PC 40:7

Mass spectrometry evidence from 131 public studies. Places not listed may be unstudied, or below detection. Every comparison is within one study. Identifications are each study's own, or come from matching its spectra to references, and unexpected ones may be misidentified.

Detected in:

- liver (Mus musculus)	16 studies
- blood plasma (Homo sapiens)	15 studies
- blood plasma (Mus musculus)	10 studies
- blood serum (Homo sapiens)	6 studies
- cerebral cortex (Mus musculus)	4 studies
- blood serum (Mus musculus)	4 studies
- blood plasma (Rattus norvegicus)	4 studies
- brain (Mus musculus)	3 studies
- kidney (Mus musculus)	3 studies
- skeletal muscle (Mus musculus)	3 studies
- retina (Mus musculus)	3 studies
- sciatic nerve (Mus musculus)	3 studies
- heart (Mus musculus)	3 studies
- Huh-7 Lok cells (Homo sapiens)	2 studies
- C2C12 cells (Mus musculus)	2 studies
- feces (Mus musculus)	2 studies
- peritoneal macrophages (Mus musculus)	2 studies
- bone marrow-derived macrophages (Mus musculus)	2 studies
- basal ganglia (Mus musculus)	2 studies
- cerebellum (Mus musculus)	2 studies
- hippocampus (Mus musculus)	2 studies
- hypothalamus (Mus musculus)	2 studies
- medulla (Mus musculus)	2 studies
- midbrain (Mus musculus)	2 studies
- olfactory bulb (Mus musculus)	2 studies
- pons (Mus musculus)	2 studies
- thalamus (Mus musculus)	2 studies
- lung airways (Mus musculus)	2 studies
- lung (Mus musculus)	2 studies
- cultured cells (Trypanosoma brucei brucei)	2 studies
- eggs (Aedes albopictus)	1 study
- blood plasma (Bos taurus)	1 study
- uterine flush (Bos taurus)	1 study
- duodenum (Canis lupus familiaris)	1 study
- ileum (Canis lupus familiaris)	1 study
- colon (Canis lupus familiaris)	1 study
- blood plasma (Canis lupus familiaris)	1 study
- skeletal muscle (Danio rerio)	1 study
- MDA-MB-468 cells (Homo sapiens)	1 study
- SKOV3IP1 cells (Homo sapiens)	1 study
- urine (Homo sapiens)	1 study
- bronchoalveolar lavage fluid (Homo sapiens)	1 study
- white adipose tissue (Homo sapiens)	1 study
- Huh7 cells (Homo sapiens)	1 study
- subcutaneous adipose tissue (Homo sapiens)	1 study
- pancreatic cyst fluid (Homo sapiens)	1 study
- skeletal muscle (Homo sapiens)	1 study
- muscle (Homo sapiens)	1 study
- K562 cells (Homo sapiens)	1 study
- iPSC-derived cardiomyocytes (Homo sapiens)	1 study
- BT-549 cells (Homo sapiens)	1 study
- breast milk (Homo sapiens)	1 study
- jejunum lumen (Homo sapiens)	1 study
- liver (Homo sapiens)	1 study
- esophagus (Homo sapiens)	1 study
- prostate (Homo sapiens)	1 study
- 22Rv1 cells (Homo sapiens)	1 study
- BE(1)N cells (Homo sapiens)	1 study
- BE(2) cells (Homo sapiens)	1 study
- CHLA-122 cells (Homo sapiens)	1 study
- CHLA-136 cells (Homo sapiens)	1 study
- CHLA-15 cells (Homo sapiens)	1 study
- CHLA-20 cells (Homo sapiens)	1 study
- COG-N-144 cells (Homo sapiens)	1 study
- COG-N-145 cells (Homo sapiens)	1 study
- hepatocytes (Homo sapiens)	1 study
- HCT116 cells (Homo sapiens)	1 study
- umbilical cord blood plasma (Homo sapiens)	1 study
- cord blood plasma (Homo sapiens)	1 study
- brain organoids (Homo sapiens)	1 study
- HepG2 cells (Homo sapiens)	1 study
- prostate cell lines (Homo sapiens)	1 study
- adipose stem cells (Homo sapiens)	1 study
- HEK293T cells (Homo sapiens)	1 study
- superior frontal grey matter (Homo sapiens)	1 study
- superior frontal white matter (Homo sapiens)	1 study
- superior parietal grey matter (Homo sapiens)	1 study
- superior parietal white matter (Homo sapiens)	1 study
- A375 cells (Homo sapiens)	1 study
- hippocampus (Homo sapiens)	1 study
- MIA PaCa-2 cells (Homo sapiens)	1 study
- frontal cortex (Homo sapiens)	1 study
- blood (Homo sapiens)	1 study
- foreskin fibroblasts (Homo sapiens with human cytomegalovirus)	1 study
- foreskin fibroblasts (Homo sapiens)	1 study
- foreskin fibroblasts (Homo sapiens with Human betaherpesvirus 5)	1 study
- umbilical vein endothelial cells (Homo sapiens)	1 study
- ARPE-19 cells (Homo sapiens)	1 study
- MRC-5 cells (Homo sapiens)	1 study
- MRC-9 cells (Homo sapiens)	1 study
- HT-1080 cells (Homo sapiens)	1 study
- glioblastoma stem cells (Homo sapiens)	1 study
- foreskin fibroblasts (Human betaherpesvirus 5)	1 study
- umbilical vein endothelial cells (Human betaherpesvirus 5)	1 study
- ARPE-19 cells (Human betaherpesvirus 5)	1 study
- MRC-5 cells (Human betaherpesvirus 5)	1 study
- MRC-9 cells (Human betaherpesvirus 5)	1 study
- juvenile whole animal (Metacarcinus magister)	1 study
- whole animal (Metacarcinus magister)	1 study
- ear skin (Mus musculus)	1 study
- eye (Mus musculus)	1 study
- small intestine (Mus musculus)	1 study
- testis (Mus musculus)	1 study
- white adipose tissue (Mus musculus)	1 study
- embryonic fibroblasts (Mus musculus)	1 study
- embryonic stem cells (Mus musculus)	1 study
- induced pluripotent stem cells (Mus musculus)	1 study
- cecal contents (Mus musculus)	1 study
- proximal small intestine (Mus musculus)	1 study
- distal small intestine (Mus musculus)	1 study
- gastric antrum (Mus musculus)	1 study
- gastric corpus (Mus musculus)	1 study
- dorsal root ganglion (Mus musculus)	1 study
- epididymal adipose tissue (Mus musculus)	1 study
- RAW264.7 cells (Mus musculus)	1 study
- entorhinal cortex (Mus musculus)	1 study
- primary visual cortex (Mus musculus)	1 study
- cortical neurons (Mus musculus)	1 study
- CH12 cells (Mus musculus)	1 study
- blood serum (Mus musculus with Toxoplasma gondii)	1 study
- lung (Mus musculus with Mycobacterium tuberculosis)	1 study
- spinal cord (Mus musculus)	1 study
- heart ventricle (Mus musculus)	1 study
- mPDAC1 cells (Mus musculus)	1 study
- pancreatic tumor cancer cells (Mus musculus)	1 study
- pancreatic cancer cells (Mus musculus)	1 study
- supraspinatus muscle (Rattus norvegicus)	1 study
- distal colon (Rattus norvegicus)	1 study
- colon (Rattus norvegicus)	1 study
- intestinal neoplasm (Rattus norvegicus)	1 study
- blood serum (Rattus norvegicus)	1 study
- hippocampus (Rattus norvegicus)	1 study
- gastrocnemius muscle (Rattus norvegicus)	1 study
- heart (Rattus norvegicus)	1 study
- kidney (Rattus norvegicus)	1 study
- lung (Rattus norvegicus)	1 study
- liver (Rattus norvegicus)	1 study

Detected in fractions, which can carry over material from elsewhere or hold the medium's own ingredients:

- blood plasma, HDL (Homo sapiens)	1 study
- skeletal muscle, mitochondria (Homo sapiens)	1 study
- frontal cortex, extracellular vesicles (Homo sapiens)	1 study
- gastric antrum, isolated glands (Mus musculus)	1 study
- gastric corpus, isolated glands (Mus musculus)	1 study
- RAW264.7 cells, dense microsomes (Mus musculus)	1 study
- RAW264.7 cells, mitochondria (Mus musculus)	1 study
- RAW264.7 cells, nucleus (Mus musculus)	1 study
- RAW264.7 cells, plasma membrane (Mus musculus)	1 study
- skeletal muscle, mitochondria (Mus musculus)	1 study
- gastrocnemius muscle, mitochondria (Rattus norvegicus)	1 study
- kidney cortex, mitochondria (Rattus norvegicus)	1 study

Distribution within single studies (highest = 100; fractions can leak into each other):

- Mus musculus: cerebellum 100, cerebral cortex 98, olfactory bulb 96, thalamus 93, down to hippocampus 45

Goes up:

- fasted vs fed in TgL mice after tamoxifen, in serum of adult mice: 1.7x (n=4)
- whole-body Gclc knockout vs wild type, both tamoxifen-treated, in serum of adult mice: 2x (n=4)
- DHA vs vehicle control, in C2C12 myoblast cells cultured in high-glucose DMEM with 10% fetal calf serum, bulk lipid extracts: 16x (n=3)
- DHA vs vehicle control, in C2C12 myoblast cells cultured in high-glucose DMEM with 10% fetal calf serum, pools of 50 FACS-sorted cells: 15x (n=3)
- esophageal adenocarcinoma vs healthy normal esophagus, in esophageal biopsy tissue from patients: 2.1x (n=10)
- outer layer of 3D spheroid vs 2D monolayer, in human HCT 116 colon carcinoma cells: 2.5x (n=4)
- DHA vs vehicle control, in human HepG2 cells cultured in high-glucose DMEM with 10% fetal calf serum, bulk lipid extracts: 4.3x (n=3)
- 1000 nM methotrexate (24 h) vs vehicle, in human K562 cells: 1.7x (n=10)
- 12 weeks after Mycobacterium tuberculosis infection vs uninfected, in lung of adult female BALB/c mice: 1.8x (n=5)
- tung oil-BSA vs fatty acid-free BSA, cells in TIFM, in mouse mPDAC1 pancreatic cancer cells cultured in TIFM (tumor interstitial fluid medium): 2x (n=3)
- aged (112 weeks) vs young (8 weeks), in femoral muscle of male C57BL/6J mice: 2.4x (n=5)
- GNB1 siRNA knockdown vs negative control siRNA, in differentiated human subcutaneous adipocytes from cultured primary preadipocytes: 1.6x (n=3)
- focal segmental glomerulosclerosis vs healthy, in human urine: 1.9x (n=9)

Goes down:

- diabetic (type 1 diabetes) vs non-diabetic, in plasma of 36-week-old non-obese diabetic (NOD) mice: 2.1x (n=30)
- resistant starch diet vs control starch diet, in blood plasma of rats: 1.5x (n=7)
- isoproterenol-induced myocardial ischemia vs control, in plasma of male Sprague-Dawley rats: 1.6x (n=6)
- SCD inhibitor CAY10566 vs vehicle, both on low oleic acid diet, in blood plasma of B16F10 melanoma-bearing C57BL/6 mice: 2.5x (n=6)
- high-fat diet vs low-fat control diet, before meal, in blood plasma of rats fed a high-fat diet vs blood plasma of rats fed a low-fat control diet: 4.7x (n=10)
- high-fat diet vs low-fat control diet, after meal, in blood plasma of rats fed a high-fat diet vs blood plasma of rats fed a low-fat control diet: 5.1x (n=10)
- alkylglycerol diet vs standard chow, in dilated cardiomyopathy, in blood plasma of 26-week-old female mice: 1.7x (n=7)
- alkylglycerol diet vs standard chow, in non-transgenic mice, in blood plasma of 26-week-old female mice: 2.1x (n=11)
- streptozotocin-induced diabetes (16 weeks) vs non-diabetic vehicle, in blood plasma of adult male FVB/NJ mice: 2.1x (n=6)
- ACSL1 siRNA vs non-targeting siRNA, both with vehicle, in human BT-549 breast cancer cells: 1.5x (n=3)
- infarct region 3 days after ischemia/reperfusion vs sham control, in left ventricle heart tissue of mice: 2.4x (n=6)
- border region 3 days after ischemia/reperfusion vs sham control, in left ventricle heart tissue of mice: 2.1x (n=6)
- CHCHD10 S55L mutant vs wild type, both on control diet, in heart of 75-day-old mice: 2.6x (n=8)
- Fads2 knockout vs wild type, in liver of 8-10 week old male C57BL/6J mice: 9.9x (n=3)
- ethanol binge (5 g/kg, 9 h) vs saline, fat-1 mice on a high-fat diet, in liver of female fat-1 transgenic mice fed a high-fat diet: 2x (n=7)
- lipid-depleted vs lipid-replete serum, in RPMI, in KrasG12D; Trp53-null mouse pancreatic ductal adenocarcinoma cells (mPDAC1) cultured in RPMI-1640: 1.7x (n=3)
- lipid-depleted vs lipid-replete serum, in TIFM, in KrasG12D; Trp53-null mouse pancreatic ductal adenocarcinoma cells (mPDAC1) cultured in TIFM: 2.1x (n=3)
- lipid-depleted vs lipid-replete serum, in TIFM + arginine, in KrasG12D; Trp53-null mouse pancreatic ductal adenocarcinoma cells (mPDAC1) cultured in TIFM supplemented with 1.149 mM arginine: 2x (n=3)
- KLA (24 h) vs vehicle, in plasma membrane isolated from RAW 264.7 mouse macrophage cells: quantified only in PM control (n=3)
- Fads2 knockout vs wild type, in small intestine of 8-10 week old male C57BL/6J mice: 4.2x (n=3)
- 30 days after rotator cuff tear vs before tear, in left supraspinatus muscle of rats: 1.9x (n=5)
- 60 days after rotator cuff tear vs before tear, in left supraspinatus muscle of rats: 2.4x (n=5)